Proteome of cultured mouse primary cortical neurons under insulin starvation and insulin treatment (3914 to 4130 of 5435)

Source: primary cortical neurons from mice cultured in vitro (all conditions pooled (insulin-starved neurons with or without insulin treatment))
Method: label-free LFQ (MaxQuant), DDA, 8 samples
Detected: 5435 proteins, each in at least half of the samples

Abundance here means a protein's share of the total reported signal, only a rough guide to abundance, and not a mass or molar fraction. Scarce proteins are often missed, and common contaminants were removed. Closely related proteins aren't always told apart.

| Symbol | Accession | Description | Share (ppm) | Seen in |
| --- | --- | --- | --- | --- |
| Xpr1 | Q9Z0U0 | Solute carrier family 53 member 1 | 11 | 8/8 |
| C1qtnf4 | Q8R066 | Complement C1q tumor necrosis factor-related protein 4 | 11 | 8/8 |
| Ankrd28 | Q505D1 | Serine/threonine-protein phosphatase 6 regulatory ankyrin repeat subunit A | 11 | 8/8 |
| Tmem178b | M0QWJ9 | Transmembrane protein 178B | 11 | 8/8 |
| Abhd17b | Q7M759 | Alpha/beta hydrolase domain-containing protein 17B | 11 | 8/8 |
| Pcdh9 | A0A0A6YY09 | Protocadherin 9 | 11 | 8/8 |
| Ppp1r10 | Q80W00 | Serine/threonine-protein phosphatase 1 regulatory subunit 10 | 11 | 8/8 |
| Spats2 | Q8K1N4 | Spermatogenesis-associated serine-rich protein 2 | 11 | 8/8 |
| Efcab3 | A0A1D5RLM8 | EF-hand calcium binding domain 3 | 11 | 8/8 |
| Fntb | Q8K2I1 | Protein farnesyltransferase subunit beta | 11 | 8/8 |
| Kct2 | Q8K201 | Keratinocyte-associated transmembrane protein 2 | 11 | 8/8 |
| Sema4c | Q64151 | Semaphorin-4C | 11 | 8/8 |
| Aida | Q8C4Q6 | Axin interactor, dorsalization-associated protein | 11 | 8/8 |
| Ncbp3 | Q8BZR9 | Nuclear cap-binding protein subunit 3 | 11 | 8/8 |
| Nudcd1 | Q6PIP5 | NudC domain-containing protein 1 | 11 | 8/8 |
| Cdk1 | P11440 | Cyclin-dependent kinase 1 | 11 | 8/8 |
| St8sia3 | Q64689 | Alpha-N-acetylneuraminate alpha-2,8-sialyltransferase ST8SIA3 | 11 | 8/8 |
| Ddx52 | Q8K301 | Probable ATP-dependent RNA helicase DDX52 | 11 | 8/8 |
| Fbxw9 | F8VPX2 | F-box/WD repeat-containing protein 9 | 11 | 7/8 |
| Dpp8 | Q80YA7 | Dipeptidyl peptidase 8 | 11 | 8/8 |
| Sh3pxd2b | A2AAY5 | SH3 and PX domain-containing protein 2B | 11 | 8/8 |
| Ldb1 | P70662 | LIM domain-binding protein 1 | 11 | 8/8 |
| Vamp3 | P63024 | Vesicle-associated membrane protein 3 | 11 | 8/8 |
| Arfgef3 | Q3UGY8 | Brefeldin A-inhibited guanine nucleotide-exchange protein 3 | 11 | 8/8 |
| Brd4 | Q9ESU6 | Bromodomain-containing protein 4 | 11 | 8/8 |
| Dip2a | Q8BWT5 | Disco-interacting protein 2 homolog A | 11 | 8/8 |
| Lrrc57 | Q9D1G5 | Leucine-rich repeat-containing protein 57 | 11 | 8/8 |
| Elac2 | Q80Y81 | Zinc phosphodiesterase ELAC protein 2 | 11 | 8/8 |
| Bag2 | Q91YN9 | BAG family molecular chaperone regulator 2 | 11 | 8/8 |
| Ahctf1 | Q8CJF7 | Protein ELYS | 11 | 8/8 |
| Tigar | Q8BZA9 | Fructose-2,6-bisphosphatase TIGAR | 11 | 8/8 |
| Mau2 | Q9D2X5 | MAU2 chromatid cohesion factor homolog | 11 | 8/8 |
| Tsc1 | Q9EP53 | Hamartin | 11 | 8/8 |
| Chmp2b | Q8BJF9 | Charged multivesicular body protein 2b | 11 | 8/8 |
| Ttc9b | Q9D6E4 | Tetratricopeptide repeat protein 9B | 11 | 8/8 |
| B3galt6 | Q91Z92 | Beta-1,3-galactosyltransferase 6 | 11 | 8/8 |
| Fam50a | Q9WV03 | Protein FAM50A | 11 | 8/8 |
| Foxg1 | Q60987 | Forkhead box protein G1 | 11 | 8/8 |
| Jakmip2 | D3YXK0 | Janus kinase and microtubule interacting protein 2 | 11 | 8/8 |
| Virma | A2AIV2 | Protein virilizer homolog | 11 | 8/8 |
| Slc30a7 | Q9JKN1 | Zinc transporter 7 | 11 | 8/8 |
| Cmpk2 | Q3U5Q7 | UMP-CMP kinase 2, mitochondrial | 11 | 8/8 |
| Clptm1l | Q8BXA5 | Lipid scramblase CLPTM1L | 11 | 8/8 |
| Gfm2 | Q8R2Q4 | Ribosome-releasing factor 2, mitochondrial | 11 | 8/8 |
| Cul9 | Q80TT8 | Cullin-9 | 11 | 8/8 |
| Myo16 | Q5DU14 | Unconventional myosin-XVI | 11 | 8/8 |
| Sap130 | Q8BIH0 | Histone deacetylase complex subunit SAP130 | 11 | 8/8 |
| Dpf2 | Q61103 | Zinc finger protein ubi-d4 | 11 | 8/8 |
| Sppl2a | Q9JJF9 | Signal peptide peptidase-like 2A | 11 | 8/8 |
| Pno1 | Q9CPS7 | RNA-binding protein PNO1 | 11 | 8/8 |
| Celsr3 | Q91ZI0 | Cadherin EGF LAG seven-pass G-type receptor 3 | 11 | 8/8 |
| Hscb | Q8K3A0 | Iron-sulfur cluster co-chaperone protein HscB | 11 | 8/8 |
| Nsa2 | Q9CR47 | Ribosome biogenesis protein NSA2 homolog | 11 | 8/8 |
| Porcn | Q9JJJ7 | Protein-serine O-palmitoleoyltransferase porcupine | 11 | 8/8 |
| Rbm12b2/Rbm12b1 | Q66JV4 | RNA-binding protein 12B-B | 11 | 8/8 |
| Abl2 | Q4JIM5 | Tyrosine-protein kinase ABL2 | 11 | 8/8 |
| Spryd3 | E9Q9B3 | SPRY domain containing 3 | 11 | 8/8 |
| Maco1 | Q7TQE6 | Macoilin | 11 | 7/8 |
| Ramac | Q9CQY2 | RNA guanine-N7 methyltransferase activating subunit | 11 | 8/8 |
| Setd3 | Q91WC0 | Actin-histidine N-methyltransferase | 11 | 8/8 |
| Smyd3 | Q9CWR2 | Histone-lysine N-methyltransferase SMYD3 | 11 | 8/8 |
| Rabif | Q91X96 | Guanine nucleotide exchange factor MSS4 | 11 | 8/8 |
| Lrrc8a | Q80WG5 | Volume-regulated anion channel subunit LRRC8A | 11 | 8/8 |
| Myl6b | Q8CI43 | Myosin light chain 6B | 11 | 8/8 |
| Nkrf | Q8BY02 | NF-kappa-B-repressing factor | 11 | 8/8 |
| Ago1 | Q8CJG1 | Protein argonaute-1 | 11 | 8/8 |
| Svop | Q8BFT9 | Synaptic vesicle 2-related protein | 11 | 8/8 |
| Vcam1 | P29533 | Vascular cell adhesion protein 1 | 11 | 8/8 |
| Rprd1a | Q8VDS4 | Regulation of nuclear pre-mRNA domain-containing protein 1A | 10 | 8/8 |
| Rpap3 | Q9D706 | RNA polymerase II-associated protein 3 | 10 | 8/8 |
| Snrnp27 | Q8K194 | U4/U6.U5 small nuclear ribonucleoprotein 27 kDa protein | 10 | 7/8 |
| Rpa2 | Q62193 | Replication protein A 32 kDa subunit | 10 | 8/8 |
| Ncapg | E9PWG6 | Non-SMC condensin I complex, subunit G | 10 | 8/8 |
| Ptk7 | Q8BKG3 | Inactive tyrosine-protein kinase 7 | 10 | 8/8 |
| Esyt2 | Q3TZZ7 | Extended synaptotagmin-2 | 10 | 8/8 |
| Wdr46 | Q9Z0H1 | WD repeat-containing protein 46 | 10 | 8/8 |
| Fgf13 | P70377 | Fibroblast growth factor 13 | 10 | 8/8 |
| Clstn3 | Q99JH7 | Calsyntenin-3 | 10 | 8/8 |
| Prcc | Q9EQC8 | Papillary Renal Cell carcinoma (Translocation-associated) | 10 | 8/8 |
| Itpk1 | Q8BYN3 | Inositol-tetrakisphosphate 1-kinase | 10 | 8/8 |
| Atraid | Q6PGD0 | All-trans retinoic acid-induced differentiation factor | 10 | 7/8 |
| Ankrd50 | F7BE84 | Ankyrin repeat domain 50 | 10 | 8/8 |
| Limd2 | Q8BGB5 | LIM domain-containing protein 2 | 10 | 8/8 |
| Gclc | P97494 | Glutamate--cysteine ligase catalytic subunit | 10 | 8/8 |
| Erlin1 | Q91X78 | Erlin-1 | 10 | 8/8 |
| Tor2a | Q8R1J9 | Torsin-2A | 10 | 8/8 |
| Ate1 | Q9Z2A5 | Arginyl-tRNA--protein transferase 1 | 10 | 8/8 |
| Larp4 | Q8BWW4 | La-related protein 4 | 10 | 8/8 |
| Camk1 | Q91YS8 | Calcium/calmodulin-dependent protein kinase type 1 | 10 | 8/8 |
| Ralgapa1 | Q6GYP7 | Ral GTPase-activating protein subunit alpha-1 | 10 | 8/8 |
| Swi5 | Q8K3D3 | DNA repair protein SWI5 homolog | 10 | 7/8 |
| Gdap2 | Q9DBL2 | Ganglioside-induced differentiation-associated protein 2 | 10 | 8/8 |
| Dmd | P11531 | Dystrophin | 10 | 8/8 |
| Ssu72 | Q9CY97 | RNA polymerase II subunit A C-terminal domain phosphatase SSU72 | 10 | 8/8 |
| Plat | P11214 | Tissue-type plasminogen activator | 10 | 8/8 |
| Utp20 | Q5XG71 | Small subunit processome component 20 homolog | 10 | 8/8 |
| Mlycd | Q99J39 | Malonyl-CoA decarboxylase, mitochondrial | 10 | 8/8 |
| Rdh13 | Q8CEE7 | Retinol dehydrogenase 13 | 10 | 8/8 |
| Nos1ap | Q9D3A8 | Carboxyl-terminal PDZ ligand of neuronal nitric oxide synthase protein | 10 | 8/8 |
| Trappc8 | A0A286YCX6 | Trafficking protein particle complex 8 | 10 | 8/8 |
| Nrp1 | P97333 | Neuropilin-1 | 10 | 8/8 |
| Nrf1 | Q9WU00 | Nuclear respiratory factor 1 | 10 | 8/8 |
| Sipa1l1 | Q8C0T5 | Signal-induced proliferation-associated 1-like protein 1 | 10 | 8/8 |
| Trip11 | E9Q512 | Thyroid hormone receptor interactor 11 | 10 | 8/8 |
| Prickle2 | Q80Y24 | Prickle-like protein 2 | 10 | 8/8 |
| Med14 | A2ABV5 | Mediator of RNA polymerase II transcription subunit 14 | 10 | 8/8 |
| Krr1 | Q8BGA5 | KRR1 small subunit processome component homolog | 10 | 8/8 |
| Zpr1 | Q62384 | Zinc finger protein ZPR1 | 10 | 8/8 |
| Slc30a9 | Q5IRJ6 | Proton-coupled zinc antiporter SLC30A9, mitochondrial | 10 | 8/8 |
| Ube2b | P63147 | Ubiquitin-conjugating enzyme E2 B | 10 | 7/8 |
| Bgn | P28653 | Biglycan | 10 | 8/8 |
| Coq7 | P97478 | NADPH-dependent 3-demethoxyubiquinone 3-hydroxylase, mitochondrial | 10 | 8/8 |
| Tmem19 | Q91W52 | Transmembrane protein 19 | 10 | 8/8 |
| Shmt1 | P50431 | Serine hydroxymethyltransferase, cytosolic | 10 | 8/8 |
| Comtd1 | Q8BIG7 | Catechol O-methyltransferase domain-containing protein 1 | 10 | 8/8 |
| Wipi2 | Q80W47 | WD repeat domain phosphoinositide-interacting protein 2 | 10 | 8/8 |
| Sfswap | Q3USH5 | Splicing factor, suppressor of white-apricot homolog | 10 | 8/8 |
| Slc35a2 | Q9R0M8 | UDP-galactose translocator | 10 | 7/8 |
| Rfc2 | Q9WUK4 | Replication factor C subunit 2 | 10 | 8/8 |
| Wdr20 | Q3UWE6 | WD repeat-containing protein 20 | 10 | 8/8 |
| Fam89b | Q9QUI1 | Leucine repeat adapter protein 25 | 10 | 8/8 |
| Cpsf4 | Q8BQZ5 | Cleavage and polyadenylation specificity factor subunit 4 | 10 | 8/8 |
| Mrpl35 | Q9CQL6 | Large ribosomal subunit protein bL35m | 10 | 8/8 |
| Xpnpep3 | B7ZMP1 | Xaa-Pro aminopeptidase 3 | 10 | 8/8 |
| Gstm7 | Q80W21 | Glutathione S-transferase Mu 7 | 10 | 7/8 |
| Gk | Q64516 | Glycerol kinase | 10 | 8/8 |
| Mpp1 | P70290 | 55 kDa erythrocyte membrane protein | 10 | 8/8 |
| Dgki | D3YWQ0 | Diacylglycerol kinase iota | 10 | 8/8 |
| Vars2 | Q3U2A8 | Valine--tRNA ligase, mitochondrial | 10 | 8/8 |
| Washc5 | Q8C2E7 | WASH complex subunit 5 | 10 | 8/8 |
| Sec23b | Q9D662 | Protein transport protein Sec23B | 10 | 8/8 |
| Rassf2 | Q8BMS9 | Ras association domain-containing protein 2 | 10 | 8/8 |
| Mapk14 | P47811 | Mitogen-activated protein kinase 14 | 10 | 8/8 |
| Eef1akmt2 | Q9D853 | EEF1A lysine methyltransferase 2 | 10 | 8/8 |
| Cpox | P36552 | Oxygen-dependent coproporphyrinogen-III oxidase, mitochondrial | 10 | 8/8 |
| Mtss1 | Q8R1S4 | Protein MTSS 1 | 10 | 8/8 |
| L2hgdh | Q91YP0 | L-2-hydroxyglutarate dehydrogenase, mitochondrial | 10 | 8/8 |
| Mad1l1 | Q9WTX8 | Mitotic spindle assembly checkpoint protein MAD1 | 10 | 8/8 |
| Vma22 | Q8VE99 | Vacuolar ATPase assembly protein VMA22 | 10 | 8/8 |
| Rcan1 | Q9JHG6 | Calcipressin-1 | 10 | 8/8 |
| Med30 | Q9CQI9 | Mediator of RNA polymerase II transcription subunit 30 | 10 | 8/8 |
| Stk38 | Q91VJ4 | Serine/threonine-protein kinase 38 | 10 | 8/8 |
| Tktl1 | Q99MX0 | Transketolase-like protein 1 | 10 | 5/8 |
| Slc44a2 | Q8BY89 | Choline transporter-like protein 2 | 10 | 8/8 |
| Klhl22 | Q99JN2 | Kelch-like protein 22 | 10 | 8/8 |
| Ptdss1 | Q99LH2 | Phosphatidylserine synthase 1 | 10 | 8/8 |
| Ptprj | Q64455 | Receptor-type tyrosine-protein phosphatase eta | 10 | 8/8 |
| Cryz | P47199 | Quinone oxidoreductase | 10 | 7/8 |
| Mrpl42 | Q9CPV3 | Large ribosomal subunit protein mL42 | 10 | 8/8 |
| Wdr91 | Q7TMQ7 | WD repeat-containing protein 91 | 10 | 8/8 |
| Hexb | P20060 | Beta-hexosaminidase subunit beta | 10 | 8/8 |
| Cc2d1a | Q8K1A6 | Coiled-coil and C2 domain-containing protein 1A | 10 | 8/8 |
| Ubr1 | O70481 | E3 ubiquitin-protein ligase UBR1 | 10 | 8/8 |
| Cars2 | Q8BYM8 | Probable cysteine--tRNA ligase, mitochondrial | 10 | 8/8 |
| Tmub1 | Q9JMG3 | Transmembrane and ubiquitin-like domain-containing protein 1 | 10 | 8/8 |
| Sin3b | Q62141 | Paired amphipathic helix protein Sin3b | 10 | 8/8 |
| Asap2 | Q7SIG6 | Arf-GAP with SH3 domain, ANK repeat and PH domain-containing protein 2 | 10 | 8/8 |
| Pfkp | Q9WUA3 | ATP-dependent 6-phosphofructokinase, platelet type | 10 | 8/8 |
| Myo6 | Q64331 | Unconventional myosin-VI | 10 | 8/8 |
| Tmcc2 | Q80W04 | Transmembrane and coiled-coil domains protein 2 | 9.9 | 8/8 |
| Tmem130 | Q6NXM3 | Transmembrane protein 130 | 9.9 | 8/8 |
| Raph1 | F2Z3U3 | Ras association (RalGDS/AF-6) and pleckstrin homology domains 1 | 9.9 | 8/8 |
| Dnajb12 | Q9QYI4 | DnaJ homolog subfamily B member 12 | 9.9 | 8/8 |
| Cbarp | Q66L44 | Voltage-dependent calcium channel beta subunit-associated regulatory protein | 9.9 | 8/8 |
| Tmed5 | Q9CXE7 | Transmembrane emp24 domain-containing protein 5 | 9.9 | 8/8 |
| Marchf6 | Q6ZQ89 | E3 ubiquitin-protein ligase MARCHF6 | 9.9 | 8/8 |
| Tbc1d13 | Q8R3D1 | TBC1 domain family member 13 | 9.9 | 8/8 |
| Bet1l | O35153 | BET1-like protein | 9.9 | 8/8 |
| Rnf7 | Q9WTZ1 | RING-box protein 2 | 9.9 | 8/8 |
| Odr4 | Q4PJX1 | Protein odr-4 homolog | 9.9 | 8/8 |
| Mmaa | Q8C7H1 | Methylmalonic aciduria type A homolog, mitochondrial | 9.9 | 8/8 |
| Sik3 | Q6P4S6 | Serine/threonine-protein kinase SIK3 | 9.9 | 8/8 |
| Maneal | Q6P1J0 | Glycoprotein endo-alpha-1,2-mannosidase-like protein | 9.9 | 8/8 |
| Prmt8 | Q6PAK3 | Protein arginine N-methyltransferase 8 | 9.9 | 8/8 |
| Ccdc50 | Q810U5 | Coiled-coil domain-containing protein 50 | 9.8 | 8/8 |
| GOLGA7B | Q9D428 | Golgin subfamily A member 7B | 9.8 | 8/8 |
| Dock11 | A2AF47 | Dedicator of cytokinesis protein 11 | 9.8 | 8/8 |
| Rem2 | Q8VEL9 | GTP-binding protein REM 2 | 9.8 | 7/8 |
| Pcdh7 | A2RS43 | Protocadherin 7 | 9.8 | 8/8 |
| Chgb | P16014 | Secretogranin-1 | 9.8 | 8/8 |
| Rbbp6 | P97868 | E3 ubiquitin-protein ligase RBBP6 | 9.8 | 8/8 |
| Tuba4a | P68368 | Tubulin alpha-4A chain | 9.8 | 8/8 |
| Cnp | P16330 | 2',3'-cyclic-nucleotide 3'-phosphodiesterase | 9.8 | 8/8 |
| Magi1 | Q6RHR9 | Membrane-associated guanylate kinase, WW and PDZ domain-containing protein 1 | 9.8 | 8/8 |
| Mthfd2l | D3YZG8 | Bifunctional methylenetetrahydrofolate dehydrogenase/cyclohydrolase 2, mitochondrial | 9.8 | 8/8 |
| Meaf6 | Q2VPQ9 | Chromatin modification-related protein MEAF6 | 9.8 | 8/8 |
| Ccdc127 | Q3TC33 | Coiled-coil domain-containing protein 127 | 9.8 | 8/8 |
| Grm7 | Q68ED2 | Metabotropic glutamate receptor 7 | 9.8 | 8/8 |
| Med22 | Q62276 | Mediator of RNA polymerase II transcription subunit 22 | 9.8 | 8/8 |
| Commd8 | Q9CZG3 | COMM domain-containing protein 8 | 9.8 | 8/8 |
| Pi4kb | Q8BKC8 | Phosphatidylinositol 4-kinase beta | 9.8 | 8/8 |
| Zyx | Q62523 | Zyxin | 9.7 | 8/8 |
| Rtf1 | A2AQ19 | RNA polymerase-associated protein RTF1 homolog | 9.7 | 8/8 |
| Ranbp9 | P69566 | Ran-binding protein 9 | 9.7 | 8/8 |
| Rp2 | Q9EPK2 | Protein XRP2 | 9.7 | 8/8 |
| Tab3 | Q571K4 | TGF-beta-activated kinase 1 and MAP3K7-binding protein 3 | 9.7 | 7/8 |
| Zc3h13 | E9Q784 | Zinc finger CCCH domain-containing protein 13 | 9.7 | 8/8 |
| Gabrg2 | P22723 | Gamma-aminobutyric acid receptor subunit gamma-2 | 9.7 | 8/8 |
| Trappc9 | Q3U0M1 | Trafficking protein particle complex subunit 9 | 9.7 | 8/8 |
| Abhd17c | Q8VCV1 | Alpha/beta hydrolase domain-containing protein 17C | 9.7 | 8/8 |
| Efr3b | Q6ZQ18 | Protein EFR3 homolog B | 9.7 | 8/8 |
| Adam22 | Q9R1V6 | Disintegrin and metalloproteinase domain-containing protein 22 | 9.7 | 8/8 |
| Exosc7 | Q9D0M0 | Exosome complex exonuclease RRP42 | 9.7 | 8/8 |
| Csrp1 | P97315 | Cysteine and glycine-rich protein 1 | 9.7 | 8/8 |
| Scfd2 | Q8BTY8 | Sec1 family domain-containing protein 2 | 9.7 | 8/8 |
| Lyrm2 | Q8R033 | LYR motif-containing protein 2 | 9.7 | 8/8 |
| Tmem70 | Q921N7 | Transmembrane protein 70, mitochondrial | 9.6 | 8/8 |
| Arg2 | O08691 | Arginase-2, mitochondrial | 9.6 | 8/8 |
| Impact | O55091 | Protein IMPACT | 9.6 | 8/8 |
| Ddx51 | Q6P9R1 | ATP-dependent RNA helicase DDX51 | 9.6 | 8/8 |
| Clmp | Q8R373 | CXADR-like membrane protein | 9.6 | 8/8 |
| Ccdc25 | Q78PG9 | Coiled-coil domain-containing protein 25 | 9.6 | 8/8 |
| Tox4 | Q8BU11 | TOX high mobility group box family member 4 | 9.6 | 8/8 |
| Plppr2 | Q8VCY8 | Phospholipid phosphatase-related protein type 2 | 9.6 | 7/8 |
| Nub1 | P54729 | NEDD8 ultimate buster 1 | 9.6 | 8/8 |
| Cstf2t | Q8C7E9 | Cleavage stimulation factor subunit 2 tau variant | 9.6 | 8/8 |
| Morn4 | Q6PGF2 | MORN repeat-containing protein 4 | 9.6 | 8/8 |